Title: Proteome of SILAC-labelled mouse MIN6 insulinoma cells treated with vehicle [1-246 of 2957]

MIN6 cells, a mouse insulinoma line that secretes insulin in response to glucose, were grown in medium with heavy isotope-labelled arginine and lysine so that their own proteins could be told apart from unlabelled proteins delivered by extracellular vesicles. Shown are the heavy-labelled cell proteins after 6 hours with PBS vehicle, the control for vesicle treatments.

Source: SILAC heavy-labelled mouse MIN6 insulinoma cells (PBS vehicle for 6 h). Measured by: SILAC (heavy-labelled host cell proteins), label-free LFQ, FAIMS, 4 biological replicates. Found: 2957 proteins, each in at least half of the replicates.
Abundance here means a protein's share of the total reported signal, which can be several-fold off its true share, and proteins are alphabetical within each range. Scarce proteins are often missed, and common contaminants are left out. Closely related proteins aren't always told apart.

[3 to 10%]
gene	accession	description
H4c1	P62806	Histone H4

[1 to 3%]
gene	protein_id	description
Acly	Q3V117	ATP-citrate synthase
Actg1/Actb	P63260	Actin, cytoplasmic 2
Atp5f1a	Q03265	ATP synthase F(1) complex subunit alpha, mitochondrial
Atp5f1b	P56480	ATP synthase F(1) complex catalytic subunit beta, mitochondrial
Calr	P14211	Calreticulin
Eef1a1	P10126	Elongation factor 1-alpha 1
Gapdh	P16858	Glyceraldehyde-3-phosphate dehydrogenase
H2ac12/H2aj/H2ac15/…	Q8CGP6	Histone H2A type 1-H
H2bc12/H2bc4/H2bc9/…	Q8CGP1	Histone H2B type 1-K
Hsp90ab1	P11499	Heat shock protein HSP 90-beta
Hsp90b1	P08113	Endoplasmin
Hspa5	P20029	Endoplasmic reticulum chaperone BiP
Hspa8	P63017	Heat shock cognate 71 kDa protein
P4hb	P09103	Protein disulfide-isomerase
Pdia3	P27773	Protein disulfide-isomerase A3
Pkm	P52480	Pyruvate kinase PKM
Tuba1b	P05213	Tubulin alpha-1B chain
Tubb4b/Tubb4a	P68372	Tubulin beta-4B chain

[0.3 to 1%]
symbol	protein_id	description
Actn4	P57780	Alpha-actinin-4
Aldoa	P05064	Fructose-bisphosphate aldolase A
Anxa5	P48036	Annexin A5
Atp1a1	Q8VDN2	Sodium/potassium-transporting ATPase subunit alpha-1
Canx	P35564	Calnexin
Cltc	Q68FD5	Clathrin heavy chain 1
Dpysl2	O08553	Dihydropyrimidinase-related protein 2
Eef2	P58252	Elongation factor 2
Eno1	P17182	Alpha-enolase
Ero1b	Q8R2E9	ERO1-like protein beta
Ganab	Q8BHN3	Neutral alpha-glucosidase AB
Gpd2	Q64521	Glycerol-3-phosphate dehydrogenase, mitochondrial
Hnrnpa2b1	O88569	Heterogeneous nuclear ribonucleoproteins A2/B1
Hsp90aa1	P07901	Heat shock protein HSP 90-alpha
Hyou1	Q9JKR6	Hypoxia up-regulated protein 1
Idh2	P54071	Isocitrate dehydrogenase [NADP], mitochondrial
Ins2	P01326	Insulin-2
Maob	Q8BW75	Amine oxidase [flavin-containing] B
Mdh2	P08249	Malate dehydrogenase, mitochondrial
Myh9	Q8VDD5	Myosin-9
Pdia4	P08003	Protein disulfide-isomerase A4
Pdia6	Q922R8	Protein disulfide-isomerase A6
Pgk1	P09411	Phosphoglycerate kinase 1
Ppia	P17742	Peptidyl-prolyl cis-trans isomerase A
Prdx4	O08807	Peroxiredoxin-4
Rps27a/Uba52/Ubb/…	P62983	Ubiquitin-ribosomal protein eS31 fusion protein
Slc25a5	P51881	ADP/ATP translocase 2
Sod1	P08228	Superoxide dismutase [Cu-Zn]
Tpi1	P17751	Triosephosphate isomerase
Uba1	Q02053	Ubiquitin-like modifier-activating enzyme 1

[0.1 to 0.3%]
gene	accession	protein_name
Aco2	Q99KI0	Aconitate hydratase, mitochondrial
Actc1/Acta2/Actg2/…	P68033	Actin, alpha cardiac muscle 1
Actn1	Q7TPR4	Alpha-actinin-1
Aldh18a1	Q9Z110	Delta-1-pyrroline-5-carboxylate synthase
Anxa6	P14824	Annexin A6
Arf1/Arf3	P84078	ADP-ribosylation factor 1
Atp2a2	O55143	Sarcoplasmic/endoplasmic reticulum calcium ATPase 2
Atp5f1c	Q91VR2	ATP synthase F(1) complex subunit gamma, mitochondrial
Atp5pd	Q9DCX2	ATP synthase peripheral stalk subunit d, mitochondrial
Atp6v1a	P50516	V-type proton ATPase catalytic subunit A
Atp6v1b2	P62814	V-type proton ATPase subunit B, brain isoform
Cad	B2RQC6	Multifunctional protein CAD
Cct3	P80318	T-complex protein 1 subunit gamma
Cct5	P80316	T-complex protein 1 subunit epsilon
Cct6a	P80317	T-complex protein 1 subunit zeta
Cct8	P42932	T-complex protein 1 subunit theta
Cfl1	P18760	Cofilin-1
Chga	P26339	Chromogranin-A
Ckap4	Q8BMK4	Cytoskeleton-associated protein 4
Copa	Q8CIE6	Coatomer subunit alpha
Copb1	Q9JIF7	Coatomer subunit beta
Cyb5r3	Q9DCN2	NADH-cytochrome b5 reductase 3
Ddc	O88533	Aromatic-L-amino-acid decarboxylase
Ddost	O54734	Dolichyl-diphosphooligosaccharide--protein glycosyltransferase 48 kDa subunit
Ddx39b	Q9Z1N5	Spliceosome RNA helicase Ddx39b
Ddx3x/D1Pas1	Q62167	ATP-dependent RNA helicase DDX3X
Ddx5	Q61656	Probable ATP-dependent RNA helicase DDX5
Dhx9	O70133	ATP-dependent RNA helicase A
Dync1h1	Q9JHU4	Cytoplasmic dynein 1 heavy chain 1
Ece1	Q4PZA2	Endothelin-converting enzyme 1
Eef1g	Q9D8N0	Elongation factor 1-gamma
Eif4a1	P60843	Eukaryotic initiation factor 4A-I
Erp44	Q9D1Q6	Endoplasmic reticulum resident protein 44
Fasn	P19096	Fatty acid synthase
Fkbp2	P45878	Peptidyl-prolyl cis-trans isomerase FKBP2
Flnb	Q80X90	Filamin-B
Ftl1	P29391	Ferritin light chain 1
Glud1	P26443	Glutamate dehydrogenase 1, mitochondrial
Gnao1	P18872	Guanine nucleotide-binding protein G(o) subunit alpha
Gnb1	P62874	Guanine nucleotide-binding protein G(I)/G(S)/G(T) subunit beta-1
Got2	P05202	Aspartate aminotransferase, mitochondrial
Gpi	P06745	Glucose-6-phosphate isomerase
H1-3	P43277	Histone H1.3
Hint1	P70349	Adenosine 5'-monophosphoramidase HINT1
Hnrnpa3	Q8BG05	Heterogeneous nuclear ribonucleoprotein A3
Hnrnpk	P61979	Heterogeneous nuclear ribonucleoprotein K
Hnrnpm	Q9D0E1	Heterogeneous nuclear ribonucleoprotein M
Hnrnpu	Q8VEK3	Heterogeneous nuclear ribonucleoprotein U
Hspa9	P38647	Stress-70 protein, mitochondrial
Hspd1	P63038	60 kDa heat shock protein, mitochondrial
Idh3a	Q9D6R2	Isocitrate dehydrogenase [NAD] subunit alpha, mitochondrial
Immt	Q8CAQ8	MICOS complex subunit Mic60
Ins1	P01325	Insulin-1
Ldha	P06151	L-lactate dehydrogenase A chain
Lman1	Q9D0F3	Protein ERGIC-53
Lman2	Q9DBH5	Vesicular integral-membrane protein VIP36
Lmna	P48678	Prelamin-A/C
Manf	Q9CXI5	Mesencephalic astrocyte-derived neurotrophic factor
Mcm2	P97310	DNA replication licensing factor MCM2
Mcm3	P25206	DNA replication licensing factor MCM3
Mcm6	P97311	DNA replication licensing factor MCM6
Mdh1	P14152	Malate dehydrogenase, cytoplasmic
Mif	P34884	Macrophage migration inhibitory factor
Ncl	P09405	Nucleolin
Nefm	P08553	Neurofilament medium polypeptide
Nme2	Q01768	Nucleoside diphosphate kinase B
Nsf	P46460	Vesicle-fusing ATPase
Nucb2	P81117	Nucleobindin-2
Ogdh	Q60597	2-oxoglutarate dehydrogenase complex component E1
Pc	Q05920	Pyruvate carboxylase, mitochondrial
Pcsk2	P21661	Neuroendocrine convertase 2
Pgam1	Q9DBJ1	Phosphoglycerate mutase 1
Ppp1ca	P62137	Serine/threonine-protein phosphatase PP1-alpha catalytic subunit
Prdx1	P35700	Peroxiredoxin-1
Prkar1a	Q9DBC7	cAMP-dependent protein kinase type I-alpha regulatory subunit
Prkcsh	O08795	Glucosidase 2 subunit beta
Psap	Q61207	Prosaposin
Pycr2	Q922Q4	Pyrroline-5-carboxylate reductase 2
Rab1a	P62821	Ras-related protein Rab-1A
Rab6a	P35279	Ras-related protein Rab-6A
Ran/Rasl2-9	P62827	GTP-binding nuclear protein Ran
Rpl10a	P53026	Large ribosomal subunit protein uL1
Rpl12	P35979	Large ribosomal subunit protein uL11
Rpl17	Q9CPR4	Large ribosomal subunit protein uL22
Rpl19	P84099	Large ribosomal subunit protein eL19
Rpl3	P27659	Large ribosomal subunit protein uL3
Rpl4	Q9D8E6	Large ribosomal subunit protein uL4
Rpl6	P47911	Large ribosomal subunit protein eL6
Rpl7	P14148	Large ribosomal subunit protein uL30
Rplp0	P14869	Large ribosomal subunit protein uL10
Rplp2	P99027	Large ribosomal subunit protein P2
Rpn1	Q91YQ5	Dolichyl-diphosphooligosaccharide--protein glycosyltransferase subunit 1
Rps12	P63323	Small ribosomal subunit protein eS12
Rps15a	P62245	Small ribosomal subunit protein uS8
Rps17	P63276	Small ribosomal subunit protein eS17
Rps18	P62270	Small ribosomal subunit protein uS13
Rps2	P25444	Small ribosomal subunit protein uS5
Rps20	P60867	Small ribosomal subunit protein uS10
Rps3a	P97351	Small ribosomal subunit protein eS1
Rps4x	P62702	Small ribosomal subunit protein eS4
Rps9	Q6ZWN5	Small ribosomal subunit protein uS4
Rpsa	P14206	Small ribosomal subunit protein uS2
Sars1	P26638	Serine--tRNA ligase, cytoplasmic
Scg2	Q03517	Secretogranin-2
Sdha	Q8K2B3	Succinate dehydrogenase [ubiquinone] flavoprotein subunit, mitochondrial
Shmt2	Q9CZN7	Serine hydroxymethyltransferase, mitochondrial
Slc25a3	Q8VEM8	Solute carrier family 25 member 3
Slc25a4	P48962	ADP/ATP translocase 1
Snd1	Q78PY7	Staphylococcal nuclease domain-containing protein 1
Ssr4	Q62186	Translocon-associated protein subunit delta
Stip1	Q60864	Stress-induced-phosphoprotein 1
Tmed10	Q9D1D4	Transmembrane emp24 domain-containing protein 10
Tpt1	P63028	Translationally-controlled tumor protein
Tubb5	P99024	Tubulin beta-5 chain
Uggt1	Q6P5E4	UDP-glucose:glycoprotein glucosyltransferase 1
Vcp	Q01853	Transitional endoplasmic reticulum ATPase
Ywhae	P62259	14-3-3 protein epsilon
Ywhaz	P63101	14-3-3 protein zeta/delta

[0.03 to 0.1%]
gene	accession	protein_name
Acat1	Q8QZT1	Acetyl-CoA acetyltransferase, mitochondrial
Aldh1l2	Q8K009	Mitochondrial 10-formyltetrahydrofolate dehydrogenase
Anxa4	P97429	Annexin A4
Arcn1	Q5XJY5	Coatomer subunit delta
Atp5pb	Q9CQQ7	ATP synthase peripheral stalk subunit b, mitochondrial
Calm1	Q3UKW2	Calmodulin
Cap1	P40124	Adenylyl cyclase-associated protein 1
Cct2	P80314	T-complex protein 1 subunit beta
Cct7	P80313	T-complex protein 1 subunit eta
Cisd1	Q91WS0	CDGSH iron-sulfur domain-containing protein 1
Copg1	Q9QZE5	Coatomer subunit gamma-1
Cox4i1	P19783	Cytochrome c oxidase subunit 4 isoform 1, mitochondrial
Cox6c	Q9CPQ1	Cytochrome c oxidase subunit 6C
Cpe	Q00493	Carboxypeptidase E
Ddx1	Q91VR5	ATP-dependent RNA helicase DDX1
Dst	Q91ZU6	Dystonin
Eef1d	P57776	Elongation factor 1-delta
Eprs1	Q8CGC7	Bifunctional glutamate/proline--tRNA ligase
Etfa	Q99LC5	Electron transfer flavoprotein subunit alpha, mitochondrial
Gaa	P70699	Lysosomal alpha-glucosidase
Gdi2	Q61598	Rab GDP dissociation inhibitor beta
H2az2/H2az1	Q3THW5	Histone H2A.V
Hadha	Q8BMS1	Trifunctional enzyme subunit alpha, mitochondrial
Hmgb1	P63158	High mobility group protein B1
Hnrnpa1	P49312	Heterogeneous nuclear ribonucleoprotein A1
Hnrnph1	O35737	Heterogeneous nuclear ribonucleoprotein H
Iqgap1	Q9JKF1	Ras GTPase-activating-like protein IQGAP1
Lamp2	P17047	Lysosome-associated membrane glycoprotein 2
Lrpap1	P55302	Alpha-2-macroglobulin receptor-associated protein
Lrrc59	Q922Q8	Leucine-rich repeat-containing protein 59
Macroh2a1	Q9QZQ8	Core histone macro-H2A.1
Mcm4	P49717	DNA replication licensing factor MCM4
Mcm5	P49718	DNA replication licensing factor MCM5
Mcm7	Q61881	DNA replication licensing factor MCM7
Napa	Q9DB05	Alpha-soluble NSF attachment protein
Ndufs1	Q91VD9	NADH-ubiquinone oxidoreductase 75 kDa subunit, mitochondrial
Nefl	P08551	Neurofilament light polypeptide
Nono	Q99K48	Non-POU domain-containing octamer-binding protein
Npm1	Q61937	Nucleophosmin
Pa2g4	P50580	Proliferation-associated protein 2G4
Pabpc1	P29341	Polyadenylate-binding protein 1
Pcbp1	P60335	Poly(rC)-binding protein 1
Pck2	Q8BH04	Phosphoenolpyruvate carboxykinase [GTP], mitochondrial
Pcna	P17918	Proliferating cell nuclear antigen
Pfkl	P12382	ATP-dependent 6-phosphofructokinase, liver type
Phb1	P67778	Prohibitin 1
Phb2	O35129	Prohibitin-2
Ppib	P24369	Peptidyl-prolyl cis-trans isomerase B
Psma5	Q9Z2U1	Proteasome subunit alpha type-5
Rab2a	P53994	Ras-related protein Rab-2A
Rack1	P68040	Small ribosomal subunit protein RACK1
Rpl14	Q9CR57	Large ribosomal subunit protein eL14
Rpl18a	P62717	Large ribosomal subunit protein eL20
Rpl23a	P62751	Large ribosomal subunit protein uL23
Rpl26	P61255	Large ribosomal subunit protein uL24
Rps10	P63325	Small ribosomal subunit protein eS10
Rps16	P14131	Small ribosomal subunit protein uS9
Rps3	P62908	Small ribosomal subunit protein uS3
Rrbp1	Q99PL5	Ribosome-binding protein 1
Rtn3	Q9ES97	Reticulon-3
Sar1a	P36536	Small COPII coat GTPase SAR1A
Sfpq	Q8VIJ6	Splicing factor, proline- and glutamine-rich
Spcs2	Q9CYN2	Signal peptidase complex subunit 2
Sphkap	Q6NSW3	A-kinase anchor protein SPHKAP
Sptan1	A3KGU5	Spectrin alpha chain, non-erythrocytic 1
St13	Q99L47	Hsc70-interacting protein
Syncrip	Q7TMK9	Heterogeneous nuclear ribonucleoprotein Q
Tcp1	P11983	T-complex protein 1 subunit alpha
Tmed2	Q9R0Q3	Transmembrane emp24 domain-containing protein 2
Tmed3	Q78IS1	Transmembrane emp24 domain-containing protein 3
Tmed7	D3YZZ5	Transmembrane emp24 domain-containing protein 7
Tmed9	Q99KF1	Transmembrane emp24 domain-containing protein 9
Trim28	Q62318	Transcription intermediary factor 1-beta
Tufm	Q8BFR5	Elongation factor Tu, mitochondrial
Txn	P10639	Thioredoxin
Uqcrc2	Q9DB77	Cytochrome b-c1 complex subunit 2, mitochondrial
Uso1	Q9Z1Z0	General vesicular transport factor p115
Vdac1	Q60932	Non-selective voltage-gated ion channel VDAC1
Vdac2	Q60930	Non-selective voltage-gated ion channel VDAC2

ER chaperones and folding enzymes (endoplasmin, BiP, protein disulfide-isomerases, calreticulin) rank high, as expected for a cell with a heavy secretory load, and insulin-2 is among the abundant proteins. Glycolytic enzymes, ATP synthase subunits, histones and cytoskeletal proteins make up much of the rest of the top.